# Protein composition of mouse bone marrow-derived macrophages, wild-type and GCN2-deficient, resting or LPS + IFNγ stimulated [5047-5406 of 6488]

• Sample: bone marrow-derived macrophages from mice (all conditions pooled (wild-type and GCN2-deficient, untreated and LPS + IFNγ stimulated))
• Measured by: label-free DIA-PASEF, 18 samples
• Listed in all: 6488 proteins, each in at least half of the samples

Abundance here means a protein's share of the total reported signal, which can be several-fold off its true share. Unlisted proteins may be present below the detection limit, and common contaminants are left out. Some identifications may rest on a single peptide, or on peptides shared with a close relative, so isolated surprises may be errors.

| rank | gene name | amount (ppm) |
| --- | --- | --- |
| 5047 | Alg10b | 10 |
| 5048 | Ormdl3 | 10 |
| 5049 | Znf143 | 10 |
| 5050 | Mrpl52 | 10 |
| 5051 | Capn7 | 10 |
| 5052 | Ndufaf5 | 10 |
| 5053 | Stn1 | 10 |
| 5054 | Dhps | 10 |
| 5055 | Serf2 | 10 |
| 5056 | Rab27a | 9.9 |
| 5057 | Dnaaf10 | 9.9 |
| 5058 | Stim2 | 9.9 |
| 5059 | Tmem179b | 9.9 |
| 5060 | Ecm1 | 9.9 |
| 5061 | Serpinb6b | 9.9 |
| 5062 | Ell2 | 9.9 |
| 5063 | Malsu1 | 9.9 |
| 5064 | Gan | 9.9 |
| 5065 | Tank | 9.9 |
| 5066 | Mical2 | 9.9 |
| 5067 | Rgs18 | 9.9 |
| 5068 | Crbn | 9.9 |
| 5069 | Metap1d | 9.9 |
| 5070 | Pias1 | 9.9 |
| 5071 | Steep1 | 9.8 |
| 5072 | Txnip | 9.8 |
| 5073 | Cd302 | 9.8 |
| 5074 | Plcb4 | 9.8 |
| 5075 | Wdr62 | 9.8 |
| 5076 | Csta2 | 9.8 |
| 5077 | Polr1d | 9.8 |
| 5078 | Slc36a1 | 9.8 |
| 5079 | Lhpp | 9.8 |
| 5080 | Ptrh1 | 9.8 |
| 5081 | Ppat | 9.8 |
| 5082 | Ttc13 | 9.8 |
| 5083 | Rbl1 | 9.8 |
| 5084 | Uck2 | 9.7 |
| 5085 | Rpf2 | 9.7 |
| 5086 | Imp3 | 9.7 |
| 5087 | Ddx20 | 9.7 |
| 5088 | Ano10 | 9.7 |
| 5089 | Tsc22d2 | 9.7 |
| 5090 | Dpcd | 9.7 |
| 5091 | Fut8 | 9.7 |
| 5092 | Baz2a | 9.7 |
| 5093 | 2310022A10Rik | 9.7 |
| 5094 | Rngtt | 9.7 |
| 5095 | Clec4d | 9.7 |
| 5096 | Tmem131 | 9.7 |
| 5097 | Rassf5 | 9.7 |
| 5098 | Cep350 | 9.6 |
| 5099 | Ezh1 | 9.6 |
| 5100 | Alg1 | 9.6 |
| 5101 | Dusp28 | 9.6 |
| 5102 | Padi4 | 9.6 |
| 5103 | Klf13 | 9.6 |
| 5104 | Fah | 9.6 |
| 5105 | Suz12 | 9.6 |
| 5106 | Sirt1 | 9.6 |
| 5107 | Bckdhb | 9.6 |
| 5108 | Pnpla2 | 9.6 |
| 5109 | Ptpmt1 | 9.6 |
| 5110 | Mrps31 | 9.6 |
| 5111 | Mdc1 | 9.6 |
| 5112 | Stk11ip | 9.6 |
| 5113 | H3c2 | 9.6 |
| 5114 | Slc35b3 | 9.6 |
| 5115 | Cyp27a1 | 9.6 |
| 5116 | Mrfap1 | 9.5 |
| 5117 | Ppwd1 | 9.5 |
| 5118 | Smg5 | 9.5 |
| 5119 | Slc66a2 | 9.5 |
| 5120 | Khdc4 | 9.5 |
| 5121 | Q8VE95 | 9.5 |
| 5122 | Ncaph | 9.5 |
| 5123 | Arfip2 | 9.5 |
| 5124 | Bms1 | 9.5 |
| 5125 | C2cd2l | 9.5 |
| 5126 | Eno2 | 9.5 |
| 5127 | Hmga2 | 9.5 |
| 5128 | Actr8 | 9.5 |
| 5129 | Scaf11 | 9.5 |
| 5130 | Pdp2 | 9.5 |
| 5131 | Col1a1 | 9.5 |
| 5132 | Sfxn5 | 9.5 |
| 5133 | Plekhm1 | 9.5 |
| 5134 | Gdap2 | 9.5 |
| 5135 | Parn | 9.4 |
| 5136 | Mvk | 9.4 |
| 5137 | Jak3 | 9.4 |
| 5138 | Cyhr1 | 9.4 |
| 5139 | Coa6 | 9.4 |
| 5140 | Cnep1r1 | 9.4 |
| 5141 | Nmnat1 | 9.4 |
| 5142 | Kntc1 | 9.4 |
| 5143 | Il1a | 9.4 |
| 5144 | Acbd6 | 9.4 |
| 5145 | Ubr1 | 9.4 |
| 5146 | Mt-Cyb | 9.4 |
| 5147 | Rasa2 | 9.4 |
| 5148 | Ece1 | 9.3 |
| 5149 | Polr1b | 9.3 |
| 5150 | Cox7a2l | 9.3 |
| 5151 | Tmed8 | 9.3 |
| 5152 | Clk3 | 9.3 |
| 5153 | Fkbp10 | 9.3 |
| 5154 | Rpp40 | 9.3 |
| 5155 | Gnptg | 9.3 |
| 5156 | Gnpnat1 | 9.3 |
| 5157 | Ankzf1 | 9.3 |
| 5158 | Ogfod3 | 9.3 |
| 5159 | Rrp15 | 9.3 |
| 5160 | Gatb | 9.3 |
| 5161 | Zmynd8 | 9.3 |
| 5162 | Dhx34 | 9.3 |
| 5163 | Snip1 | 9.3 |
| 5164 | Gpatch11 | 9.3 |
| 5165 | Epdr1 | 9.3 |
| 5166 | Anapc5 | 9.3 |
| 5167 | Fam118b | 9.3 |
| 5168 | F8a1 | 9.3 |
| 5169 | Rab23 | 9.3 |
| 5170 | RO60 | 9.3 |
| 5171 | Triap1 | 9.3 |
| 5172 | Pcp4l1 | 9.3 |
| 5173 | Fndc3b | 9.3 |
| 5174 | Prkch | 9.3 |
| 5175 | Brat1 | 9.3 |
| 5176 | Gnb4 | 9.3 |
| 5177 | Dhrs11 | 9.3 |
| 5178 | Dph7 | 9.2 |
| 5179 | Naa40 | 9.2 |
| 5180 | Ntan1 | 9.2 |
| 5181 | Med20 | 9.2 |
| 5182 | Fkbp1b | 9.2 |
| 5183 | Zfyve26 | 9.2 |
| 5184 | R3hdm1 | 9.2 |
| 5185 | Arfrp1 | 9.2 |
| 5186 | Aatk | 9.2 |
| 5187 | Sema4a | 9.2 |
| 5188 | Fntb | 9.2 |
| 5189 | Il12b | 9.2 |
| 5190 | Fyttd1 | 9.2 |
| 5191 | Nsa2 | 9.2 |
| 5192 | Med1 | 9.2 |
| 5193 | Senp3 | 9.1 |
| 5194 | Tifab | 9.1 |
| 5195 | Bet1l | 9.1 |
| 5196 | Ccdc88a | 9.1 |
| 5197 | Btd | 9.1 |
| 5198 | Ints12 | 9.1 |
| 5199 | Oard1 | 9.1 |
| 5200 | Ctu1 | 9.1 |
| 5201 | Znrf2 | 9.1 |
| 5202 | Tmem263 | 9 |
| 5203 | Ift25 | 9 |
| 5204 | Gm29094 | 9 |
| 5205 | B3glct | 9 |
| 5206 | Sh3bp4 | 9 |
| 5207 | Ap3m2 | 9 |
| 5208 | Nfkbib | 9 |
| 5209 | Smug1 | 9 |
| 5210 | Kti12 | 9 |
| 5211 | Mta1 | 9 |
| 5212 | Pomp | 9 |
| 5213 | Med11 | 9 |
| 5214 | Lrrc14 | 9 |
| 5215 | ENSEMBL:ENSBTAP00000023055 | 9 |
| 5216 | Cwc15 | 9 |
| 5217 | Cetn3 | 9 |
| 5218 | Mrtfa | 9 |
| 5219 | Ncor1 | 8.9 |
| 5220 | Abraxas1 | 8.9 |
| 5221 | Scaf1 | 8.9 |
| 5222 | Trbv2 | 8.9 |
| 5223 | Cep43 | 8.9 |
| 5224 | Klhdc4 | 8.9 |
| 5225 | Zfyve21 | 8.9 |
| 5226 | Brd7 | 8.9 |
| 5227 | Crybg1 | 8.9 |
| 5228 | Fcsk | 8.9 |
| 5229 | Alg11 | 8.9 |
| 5230 | Enpp4 | 8.9 |
| 5231 | Efr3b | 8.9 |
| 5232 | Atp11b | 8.9 |
| 5233 | Dennd1c | 8.9 |
| 5234 | Tmf1 | 8.9 |
| 5235 | Bet1 | 8.8 |
| 5236 | Ms4a4a | 8.8 |
| 5237 | Timm29 | 8.8 |
| 5238 | Haus5 | 8.8 |
| 5239 | Dcp2 | 8.8 |
| 5240 | Ttc9c | 8.8 |
| 5241 | Serhl | 8.8 |
| 5242 | Cttn | 8.8 |
| 5243 | Acot1 | 8.8 |
| 5244 | Nanp | 8.8 |
| 5245 | Sos1 | 8.8 |
| 5246 | Pwp1 | 8.8 |
| 5247 | Atpaf1 | 8.8 |
| 5248 | Tmem63b | 8.8 |
| 5249 | Rnf14 | 8.8 |
| 5250 | Tmem222 | 8.8 |
| 5251 | Magi1 | 8.8 |
| 5252 | Extl2 | 8.8 |
| 5253 | Natd1 | 8.8 |
| 5254 | Mrps11 | 8.8 |
| 5255 | Dnajc17 | 8.8 |
| 5256 | Rft1 | 8.8 |
| 5257 | Dst | 8.8 |
| 5258 | Llph | 8.8 |
| 5259 | Ckm | 8.8 |
| 5260 | Gatad2b | 8.8 |
| 5261 | Cflar | 8.8 |
| 5262 | Polr3a | 8.8 |
| 5263 | Mipep | 8.8 |
| 5264 | Pogz | 8.8 |
| 5265 | Cd300lf | 8.8 |
| 5266 | Dstyk | 8.8 |
| 5267 | Clec4e | 8.7 |
| 5268 | Ube2f | 8.7 |
| 5269 | Abcc4 | 8.7 |
| 5270 | Ggact | 8.7 |
| 5271 | Rps6kb1 | 8.7 |
| 5272 | Cox17 | 8.7 |
| 5273 | Cebpz | 8.7 |
| 5274 | Dym | 8.7 |
| 5275 | Calhm2 | 8.7 |
| 5276 | Ly6e | 8.7 |
| 5277 | Snrnp27 | 8.7 |
| 5278 | Cetn2 | 8.7 |
| 5279 | Pus7 | 8.7 |
| 5280 | Nab1 | 8.7 |
| 5281 | Hus1 | 8.7 |
| 5282 | Arl10 | 8.7 |
| 5283 | Ggps1 | 8.7 |
| 5284 | Ythdc1 | 8.7 |
| 5285 | Chchd4 | 8.7 |
| 5286 | Snx7 | 8.7 |
| 5287 | Relch | 8.7 |
| 5288 | Brd3 | 8.7 |
| 5289 | Kiaa0319l | 8.7 |
| 5290 | Mlst8 | 8.7 |
| 5291 | Coq3 | 8.6 |
| 5292 | Pnp2 | 8.6 |
| 5293 | Golga4 | 8.6 |
| 5294 | Trim26 | 8.6 |
| 5295 | P4ha2 | 8.6 |
| 5296 | Ccnd2 | 8.6 |
| 5297 | Cd83 | 8.6 |
| 5298 | Prnp | 8.6 |
| 5299 | Bsdc1 | 8.6 |
| 5300 | Gas6 | 8.6 |
| 5301 | Pter | 8.6 |
| 5302 | Ift20 | 8.6 |
| 5303 | Crtc3 | 8.6 |
| 5304 | Egln1 | 8.6 |
| 5305 | Cradd | 8.6 |
| 5306 | Rbm33 | 8.6 |
| 5307 | Chchd5 | 8.6 |
| 5308 | Tjap1 | 8.5 |
| 5309 | Slc5a3 | 8.5 |
| 5310 | Med9 | 8.5 |
| 5311 | Il2rg | 8.5 |
| 5312 | Xrcc1 | 8.5 |
| 5313 | Usf2 | 8.5 |
| 5314 | Ankrd28 | 8.5 |
| 5315 | Cmc2 | 8.5 |
| 5316 | Txndc15 | 8.5 |
| 5317 | Bltp2 | 8.5 |
| 5318 | Dyrk1a | 8.5 |
| 5319 | Mmp13 | 8.5 |
| 5320 | Paxbp1 | 8.5 |
| 5321 | Xpo6 | 8.5 |
| 5322 | Atpaf2 | 8.5 |
| 5323 | Ap5m1 | 8.5 |
| 5324 | Virma | 8.5 |
| 5325 | Lyar | 8.4 |
| 5326 | Rogdi | 8.4 |
| 5327 | Sugp1 | 8.4 |
| 5328 | Sra1 | 8.4 |
| 5329 | Rmnd1 | 8.4 |
| 5330 | Arhgap6 | 8.4 |
| 5331 | Mtmr1 | 8.4 |
| 5332 | Ddhd1 | 8.4 |
| 5333 | Dnaaf5 | 8.4 |
| 5334 | Slc33a1 | 8.4 |
| 5335 | Cdkn2aipnl | 8.4 |
| 5336 | Tfb1m | 8.4 |
| 5337 | Abl2 | 8.4 |
| 5338 | Ubiad1 | 8.4 |
| 5339 | Tut1 | 8.4 |
| 5340 | Lrsam1 | 8.4 |
| 5341 | Mideas | 8.4 |
| 5342 | Ccm2 | 8.4 |
| 5343 | Traf2 | 8.4 |
| 5344 | Mitd1 | 8.4 |
| 5345 | Zfx | 8.4 |
| 5346 | Camkk2 | 8.4 |
| 5347 | Edem3 | 8.4 |
| 5348 | Man1c1 | 8.4 |
| 5349 | S1pr2 | 8.3 |
| 5350 | Gpcpd1 | 8.3 |
| 5351 | Gm55359 | 8.3 |
| 5352 | C2cd5 | 8.3 |
| 5353 | Setd1a | 8.3 |
| 5354 | Fads2 | 8.3 |
| 5355 | Mcoln1 | 8.3 |
| 5356 | Taf10 | 8.3 |
| 5357 | Atrn | 8.3 |
| 5358 | Kifc1 | 8.3 |
| 5359 | Stk38l | 8.3 |
| 5360 | Arhgap31 | 8.3 |
| 5361 | Otud4 | 8.3 |
| 5362 | Usp16 | 8.3 |
| 5363 | Smg8 | 8.3 |
| 5364 | Vamp4 | 8.3 |
| 5365 | Isoc2b | 8.3 |
| 5366 | Septin10 | 8.3 |
| 5367 | Abcd4 | 8.2 |
| 5368 | Gle1 | 8.2 |
| 5369 | Adat3 | 8.2 |
| 5370 | Tk2 | 8.2 |
| 5371 | Tubgcp3 | 8.2 |
| 5372 | Smim12 | 8.2 |
| 5373 | Cxcl16 | 8.2 |
| 5374 | Wdr46 | 8.2 |
| 5375 | Itprip | 8.2 |
| 5376 | Nbas | 8.2 |
| 5377 | Sdf4 | 8.2 |
| 5378 | Tmem268 | 8.2 |
| 5379 | Stk17b | 8.2 |
| 5380 | Taf4 | 8.2 |
| 5381 | Chchd1 | 8.2 |
| 5382 | Champ1 | 8.2 |
| 5383 | Gabpb2 | 8.2 |
| 5384 | Cdc27 | 8.2 |
| 5385 | Serpine1 | 8.1 |
| 5386 | Naa30 | 8.1 |
| 5387 | Tsc22d4 | 8.1 |
| 5388 | Tpcn1 | 8.1 |
| 5389 | Maco1 | 8.1 |
| 5390 | Stard8 | 8.1 |
| 5391 | Eif2d | 8.1 |
| 5392 | Plscr4 | 8.1 |
| 5393 | Atg13 | 8.1 |
| 5394 | Scyl3 | 8.1 |
| 5395 | Thbs1 | 8.1 |
| 5396 | Gstt1 | 8.1 |
| 5397 | Lrrc8d | 8.1 |
| 5398 | Fmn1 | 8.1 |
| 5399 | Mdn1 | 8.1 |
| 5400 | Slc7a6os | 8.1 |
| 5401 | Fam76b | 8 |
| 5402 | Tsen34 | 8 |
| 5403 | Akap8l | 8 |
| 5404 | Ttc39c | 8 |
| 5405 | Pex11b | 8 |
| 5406 | Sec14l1 | 8 |